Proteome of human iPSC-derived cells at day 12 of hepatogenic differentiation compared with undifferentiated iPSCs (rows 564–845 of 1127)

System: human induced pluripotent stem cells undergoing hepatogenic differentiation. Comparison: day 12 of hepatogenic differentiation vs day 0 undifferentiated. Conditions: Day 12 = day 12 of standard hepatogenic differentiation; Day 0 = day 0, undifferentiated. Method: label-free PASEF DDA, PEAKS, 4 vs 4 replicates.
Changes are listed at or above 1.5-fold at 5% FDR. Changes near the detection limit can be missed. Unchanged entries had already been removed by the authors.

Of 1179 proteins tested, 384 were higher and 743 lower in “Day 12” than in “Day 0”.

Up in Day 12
PITRM1 [Q5JRX3]: 1.9×, 4/4 agree; HEL-176 [V9HVZ7]: 1.9×, 4/4 agree; FLOT1 [O75955]: 1.9×, 4/4 agree; COPB2 [P35606]: 1.9×, 4/4 agree; PFKP [Q01813]: 1.9×, 4/4 agree; STUB1 [Q9UNE7]: 1.9×, 4/4 agree; PDIA4 [P13667]: 1.9×, 3/3 agree; PPIB [P23284]: 1.9×, 4/4 agree; UBA6 [A0AVT1]: 1.9×, 4/4 agree; MYH10 [P35580]: 1.9×, 4/4 agree; EPHX1 [R4SBI6]: 1.9×, 4/4 agree; VPS26A [O75436]: 1.9×, 4/4 agree; ARL8A [Q96BM9]: 1.9×, 4/4 agree; MANF [P55145]: 1.9×, 4/4 agree; COMT [P21964]: 1.9×, 4/4 agree; B4DZK8 (cDNA FLJ61192 highly similar to Erythrocyte band 7 integral membrane protein): 1.9×, 4/4 agree; MSMO1 [Q15800]: 1.8×, 4/4 agree; CRYZ [Q08257]: 1.8×, 4/4 agree; NDUFV1 [G3V0I5]: 1.8×, 4/4 agree; SFXN1 [Q9H9B4]: 1.8×, 4/4 agree; DSG2 [Q14126]: 1.8×, 4/4 agree; TES [Q9UGI8]: 1.8×, 4/4 agree; NPEPPS [E9PLK3]: 1.8×, 4/4 agree; AP3M1 [Q9Y2T2]: 1.8×, 4/4 agree; SAR1A [Q9NR31]: 1.8×, 4/4 agree; CNP [A0A024R1T5]: 1.8×, 4/4 agree; ADD1 [P35611]: 1.8×, 4/4 agree; SLC16A1 [A0A024R0H1]: 1.8×, 4/4 agree.
NRAS [P01111]: 1.8×, 4/4 agree; HEL-S-284 [A0A0K0K1H7]: 1.8×, 4/4 agree; IDI1 [Q13907]: 1.8×, 4/4 agree; LRBA [A0A494C1L5]: 1.8×, 4/4 agree; OSTF1 [Q92882]: 1.8×, 4/4 agree; IGF2BP2 [Q9Y6M1]: 1.8×, 4/4 agree; RAB14 [P61106]: 1.8×, 4/4 agree; GAPVD1 [A0A024R8A2]: 1.8×, 4/4 agree; PRDX3 [A0A384MTR2]: 1.7×, 4/4 agree; NAXE [Q8NCW5]: 1.7×, 4/4 agree; ECI1 [P42126]: 1.7×, 4/4 agree; BCKDHB [A0A0K2GN21]: 1.7×, 4/4 agree; CSRP1 [P21291]: 1.7×, 4/4 agree; PDLIM5 [A0A024RDE8]: 1.7×, 4/4 agree; SNX1 [Q13596]: 1.7×, 4/4 agree; GSS [P48637]: 1.7×, 4/4 agree; LPP [Q93052]: 1.7×, 4/4 agree; ATP6V1H [A0A024R7X3]: 1.7×, 4/4 agree; ARCN1 [P48444]: 1.7×, 4/4 agree; RAB8A [A0A024R7I3]: 1.7×, 4/4 agree; NANS [Q9NR45]: 1.7×, 4/4 agree; RTN4 [Q6IPN0]: 1.7×, 4/4 agree; NSDHL [Q15738]: 1.7×, 4/4 agree; NT5DC1 [Q5TFE4]: 1.7×, 4/4 agree; PRDX6 [P30041]: 1.7×, 4/4 agree; MESD [Q14696]: 1.7×, 4/4 agree; GPD2 [P43304]: 1.7×, 4/4 agree; IARS2 [Q9NSE4]: 1.7×, 4/4 agree.
DCTN1 [E7EX90]: 1.7×, 4/4 agree; SRPRB [Q549N5]: 1.7×, 4/4 agree; P3H1 [Q32P28]: 1.7×, 4/4 agree; GANAB [Q14697]: 1.7×, 4/4 agree; DCTN2 [A0A384MDU9]: 1.7×, 4/4 agree; SLC25A13 [Q9UJS0]: 1.7×, 4/4 agree; ITGB1 [P05556]: 1.7×, 4/4 agree; B4E2P4 (cDNA FLJ58474 highly similar to Xaa-Pro aminopeptidase 1): 1.7×, 4/4 agree; AKR1A1 [P14550]: 1.7×, 4/4 agree; HDLBP [A0A024R4E5]: 1.6×, 4/4 agree; VAPB [Q53XM7]: 1.6×, 4/4 agree; GNB2 [Q6FHM2]: 1.6×, 4/4 agree; SEPTIN10 [E7EW69]: 1.6×, 4/4 agree; TM9SF3 [Q9HD45]: 1.6×, 4/4 agree; AIFM1 [O95831]: 1.6×, 4/4 agree; NAPA [A0A024R0R9]: 1.6×, 4/4 agree; SSR4 [P51571]: 1.6×, 4/4 agree; SPTBN1 [Q01082]: 1.6×, 4/4 agree; AP2A1 [O95782]: 1.6×, 4/4 agree; TAX1BP3 [O14907]: 1.6×, 4/4 agree; NAGK [Q9UJ70]: 1.6×, 4/4 agree; COPB1 [P53618]: 1.6×, 4/4 agree; PAF1 [Q8N7H5]: 1.6×, 4/4 agree; ATP6V1G1 [A0A024R883]: 1.6×, 4/4 agree; GCLC [P48506]: 1.6×, 4/4 agree; FERMT2 [Q96AC1]: 1.6×, 4/4 agree; PCYT2 [Q99447]: 1.6×, 4/4 agree; hCG_1991735 [A0A024RC65]: 1.6×, 4/4 agree.
DLST [A0A024R6C9]: 1.6×, 4/4 agree; RNPEP [Q9H4A4]: 1.6×, 4/4 agree; B4E106 (cDNA FLJ53399 highly similar to Monocarboxylate transporter 1): 1.6×, 4/4 agree; SEPT9 [A0A024R8V0]: 1.6×, 3/3 agree; LAMTOR2 [Q9Y2Q5]: 1.6×, 4/4 agree; UGGT1 [Q9NYU2]: 1.6×, 4/4 agree; IDH3A [P50213]: 1.6×, 4/4 agree; ATP1A1 [P05023]: 1.6×, 4/4 agree; SGPL1 [O95470]: 1.6×, 4/4 agree; TMOD3 [Q9NYL9]: 1.6×, 4/4 agree; B4DS79 (cDNA FLJ56828 highly similar to Adapter-relatedprotein complex 1 beta-1 subunit): 1.6×, 4/4 agree; GDI1 [A0A0S2Z3X8]: 1.6×, 4/4 agree; COASY [Q13057]: 1.5×, 4/4 agree; PRDX5 [P30044]: 1.5×, 4/4 agree; ACAT1 [P24752]: 1.5×, 4/4 agree; SCFD1 [Q8WVM8]: 1.5×, 4/4 agree; GNAI3 [P08754]: 1.5×, 4/4 agree; NDUFS1 [E5KRK5]: 1.5×, 4/4 agree; NDUFA10 [A0A087WXC5]: 1.5×, 4/4 agree.

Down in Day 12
SF3A3 [Q12874]: 2.5×, 4/4 agree; A8K4H1 (cDNA FLJ78268 highly similar to Homo sapiens fusion (involved in t(12): 2.5×, 4/4 agree; SSB [B5BUB5]: 2.5×, 4/4 agree; POLR1C [O15160]: 2.5×, 4/4 agree; EIF3K [Q9UBQ5]: 2.5×, 4/4 agree; DHX9 [Q08211]: 2.5×, 4/4 agree; TXLNA [P40222]: 2.5×, 4/4 agree; PTGES3 [A0A087WYT3]: 2.5×, 4/4 agree; SMARCB1 [Q12824]: 2.4×, 4/4 agree; PWP1 [Q13610]: 2.4×, 4/4 agree; TOP1 [P11387]: 2.4×, 4/4 agree; SAFB2 [Q14151]: 2.4×, 4/4 agree; TUBB2B [Q9BVA1]: 2.4×, 4/4 agree; RPS3 [P23396]: 2.4×, 4/4 agree; HMGB2 [P26583]: 2.4×, 4/4 agree; PSMD13 [A0A024R201]: 2.4×, 4/4 agree; TEX10 [Q9NXF1]: 2.4×, 4/4 agree; RPL7 [P18124]: 2.4×, 4/4 agree; PPP4R2 [Q9NY27]: 2.4×, 4/4 agree; OGT [O15294]: 2.4×, 4/4 agree.
EIF3M [Q7L2H7]: 2.4×, 4/4 agree; B2R6U8 (cDNA FLJ93125 highly similar to Homo sapiens cleavage and polyadenylation specific factor 5 25 kDa(CPSF5) mRNA): 2.4×, 4/4 agree; GTF3C5 [Q9Y5Q8]: 2.4×, 4/4 agree; RNF114 [Q9Y508]: 2.4×, 4/4 agree; CCT8 [P50990]: 2.4×, 4/4 agree; CDK11B [A0A0D9SER5]: 2.4×, 4/4 agree; HNRNPDL [A0A087WUK2]: 2.4×, 4/4 agree; RPL10A [P62906]: 2.4×, 4/4 agree; RAB34 [Q9BZG1]: 2.4×, 4/4 agree; ANKRD17 [O75179]: 2.4×, 4/4 agree; RPS14 [A0A2R8Y811]: 2.4×, 4/4 agree; SLTM [Q9NWH9]: 2.4×, 4/4 agree; EIF3F [B4DMT5]: 2.4×, 4/4 agree; SMU1 [A0MNN4]: 2.4×, 4/4 agree; EEF1E1 [O43324]: 2.4×, 4/4 agree; NOP58 [Q9Y2X3]: 2.4×, 4/4 agree; RPL4 [P36578]: 2.4×, 4/4 agree; UBE2I [P63279]: 2.4×, 4/4 agree; MAP1B [P46821]: 2.3×, 4/4 agree; EIF2B4 [Q9UI10]: 2.3×, 4/4 agree.
U2AF1 [Q01081]: 2.3×, 4/4 agree; RPS25 [P62851]: 2.3×, 4/4 agree; BCAS2 [B2R7W3]: 2.3×, 4/4 agree; CPSF3 [Q9UKF6]: 2.3×, 4/4 agree; PLAA [Q9Y263]: 2.3×, 4/4 agree; SF3B2 [Q13435]: 2.3×, 4/4 agree; LMNB1 [P20700]: 2.3×, 4/4 agree; RPL17-C18orf32 [A0A0A6YYL6]: 2.3×, 4/4 agree; SNRPA1 [P09661]: 2.3×, 4/4 agree; A8K6Q8 (cDNA FLJ75881 highly similar to Homo sapiens transferrin receptor (p90 CD71) (TFRC) mRNA): 2.3×, 4/4 agree; DPF2 [Q92785]: 2.3×, 4/4 agree; MSI1 [O43347]: 2.3×, 3/3 agree; HK1 [P19367]: 2.3×, 4/4 agree; SNRPD2 [P62316]: 2.3×, 4/4 agree; POLR2B [C9J2Y9]: 2.3×, 4/4 agree; FADS2 [O95864]: 2.3×, 4/4 agree; YBX1 [P67809]: 2.3×, 4/4 agree; ATXN2L [Q8WWM7]: 2.3×, 4/4 agree; RPL30 [A0A024R9D3]: 2.3×, 4/4 agree; RANBP2 [P49792]: 2.3×, 4/4 agree.
HCFC1 [P51610]: 2.3×, 4/4 agree; NUP205 [Q92621]: 2.3×, 4/4 agree; EPRS1 [P07814]: 2.3×, 4/4 agree; KARS1 [Q15046]: 2.3×, 4/4 agree; RNMT [O43148]: 2.3×, 4/4 agree; NUP37 [Q8NFH4]: 2.3×, 4/4 agree; EDF1 [O60869]: 2.3×, 4/4 agree; CPSF6 [Q16630]: 2.3×, 4/4 agree; PDS5A [G1UI16]: 2.3×, 4/4 agree; LARP1 [Q6PKG0]: 2.3×, 4/4 agree; PNN [Q9H307]: 2.3×, 4/4 agree; TCP1 [P17987]: 2.3×, 4/4 agree; METAP2 [A0A140VJE3]: 2.3×, 4/4 agree; PRPF3 [O43395]: 2.3×, 4/4 agree; RPS20 [P60866]: 2.3×, 4/4 agree; METAP1 [P53582]: 2.3×, 4/4 agree; SF3A2 [Q15428]: 2.3×, 4/4 agree; SHMT2 [A0A024RB99]: 2.3×, 4/4 agree; PPIF [P30405]: 2.3×, 4/4 agree; ENO2 [P09104]: 2.3×, 4/4 agree.
EIF2A [Q9BY44]: 2.3×, 4/4 agree; RPL23 [P62829]: 2.3×, 4/4 agree; UMPS [P11172]: 2.3×, 4/4 agree; NCOA5 [Q9HCD5]: 2.2×, 4/4 agree; AHSA1 [O95433]: 2.2×, 4/4 agree; SNRNP40 [Q96DI7]: 2.2×, 4/4 agree; CPSF2 [A0A024R6H0]: 2.2×, 4/4 agree; SMAD4 [K7EIU8]: 2.2×, 4/4 agree; PRPF6 [O94906]: 2.2×, 4/4 agree; THOC2 [Q8NI27]: 2.2×, 4/4 agree; FBL [P22087]: 2.2×, 4/4 agree; TSR1 [Q2NL82]: 2.2×, 4/4 agree; SNRPF [P62306]: 2.2×, 4/4 agree; TRIP6 [Q15654]: 2.2×, 4/4 agree; HSPA9 [P38646]: 2.2×, 4/4 agree; MARS1 [P56192]: 2.2×, 4/4 agree; CCT4 [P50991]: 2.2×, 4/4 agree; DHX29 [A0A087WYN9]: 2.2×, 4/4 agree; MAGOHB [Q96A72]: 2.2×, 4/4 agree; B4DMD3 (cDNA FLJ58174 highly similar to WW domain-binding protein 11): 2.2×, 4/4 agree.
AAMP [C9JG97]: 2.2×, 4/4 agree; LUZP1 [A0A024RAC0]: 2.2×, 4/4 agree; SEH1L [Q96EE3]: 2.2×, 4/4 agree; RPS2 [P15880]: 2.2×, 4/4 agree; MRPL27 [Q9P0M9]: 2.2×, 4/4 agree; VSNL1 [P62760]: 2.2×, 4/4 agree; OGA [O60502]: 2.2×, 4/4 agree; SF3B1 [O75533]: 2.2×, 4/4 agree; RPL10 [F8W7C6]: 2.2×, 4/4 agree; GSPT1 [P15170]: 2.2×, 4/4 agree; RANGAP1 [P46060]: 2.2×, 4/4 agree; MTAP [Q13126]: 2.2×, 4/4 agree; RPS12 [P25398]: 2.2×, 4/4 agree; PELP1 [Q8IZL8]: 2.2×, 4/4 agree; STRAP [Q9Y3F4]: 2.2×, 4/4 agree; ACTL6A [O96019]: 2.2×, 4/4 agree; ZNF207 [O43670]: 2.1×, 4/4 agree; HNRNPH3 [P31942]: 2.1×, 4/4 agree; LIG3 [P49916]: 2.1×, 4/4 agree; IVNS1ABP [Q9Y6Y0]: 2.1×, 4/4 agree.
HNRNPA0 [Q13151]: 2.1×, 4/4 agree; GPI [P06744]: 2.1×, 4/4 agree; PCNP [Q8WW12]: 2.1×, 4/4 agree; EIF3B [P55884]: 2.1×, 4/4 agree; RPS4X [Q96IR1]: 2.1×, 4/4 agree; CCT6A [P40227]: 2.1×, 4/4 agree; SAP30BP [J3QQJ0]: 2.1×, 4/4 agree; RPS19 [P39019]: 2.1×, 4/4 agree; C1QBP [Q07021]: 2.1×, 4/4 agree; RPL9 [P32969]: 2.1×, 4/4 agree; ETF1 [P62495]: 2.1×, 4/4 agree; RPL21 [Q6IAX2]: 2.1×, 4/4 agree; DYNLT1 [P63172]: 2.1×, 4/4 agree; PPP2R1B [P30154]: 2.1×, 4/4 agree; NCBP1 [A0A024R179]: 2.1×, 4/4 agree; SRP14 [P37108]: 2.1×, 4/4 agree; MRPL15 [Q9P015]: 2.1×, 4/4 agree; PAK1 [Q13153]: 2.1×, 4/4 agree; MRPL39 [Q9NYK5]: 2.1×, 4/4 agree; NT5DC2 [Q9H857]: 2.1×, 4/4 agree.
EIF4B [P23588]: 2.1×, 4/4 agree; PRPF8 [Q6P2Q9]: 2.1×, 4/4 agree; BAG6 [A0A0G2JK23]: 2.1×, 4/4 agree; RPL3 [P39023]: 2.1×, 4/4 agree; AIMP2 [Q13155]: 2.1×, 4/4 agree; RPL27 [P61353]: 2.1×, 4/4 agree; EIF3A [Q14152]: 2.1×, 4/4 agree; PPID [Q08752]: 2.1×, 4/4 agree; RPL32 [D3YTB1]: 2.1×, 4/4 agree; EIF3C [B4DVQ5]: 2.1×, 4/4 agree; TRA2B [P62995]: 2.1×, 4/4 agree; RNPS1 [Q15287]: 2.1×, 4/4 agree; SARNP [P82979]: 2.1×, 4/4 agree; NOP56 [O00567]: 2.1×, 4/4 agree; SNU13 [A0A3B3IUA2]: 2.1×, 4/4 agree; NUP107 [P57740]: 2.1×, 4/4 agree; GLRX3 [O76003]: 2.1×, 4/4 agree; YARS1 [P54577]: 2.1×, 4/4 agree; RPL13 [A8K4C8]: 2.1×, 4/4 agree; PPP1CC [A0A024RBP2]: 2.1×, 4/4 agree.
SART1 [O43290]: 2.1×, 4/4 agree; EIF3L [Q9Y262]: 2.1×, 4/4 agree; PHF5A [Q7RTV0]: 2.1×, 4/4 agree; ZYX [Q15942]: 2.1×, 4/4 agree; CCAR2 [Q8N163]: 2.1×, 4/4 agree; MYG1 [Q9HB07]: 2.1×, 4/4 agree; RPS13 [P62277]: 2.1×, 4/4 agree; RPL7A [P62424]: 2.1×, 4/4 agree; TXNL1 [O43396]: 2.1×, 4/4 agree; NRDC [O43847]: 2.1×, 4/4 agree; SNRNP200 [O75643]: 2.1×, 4/4 agree; LRRC47 [A0A024R4G1]: 2.1×, 4/4 agree; LCMT1 [Q9UIC8]: 2.1×, 4/4 agree; RBM14 [A0A0S2Z4Z0]: 2.1×, 4/4 agree; SUGT1 [Q9Y2Z0]: 2.1×, 4/4 agree; CASP3 [P42574]: 2.1×, 4/4 agree; PABPC1 [P11940]: 2.1×, 4/4 agree; COPG2 [Q9UBF2]: 2.1×, 4/4 agree; CCT7 [Q99832]: 2.1×, 4/4 agree.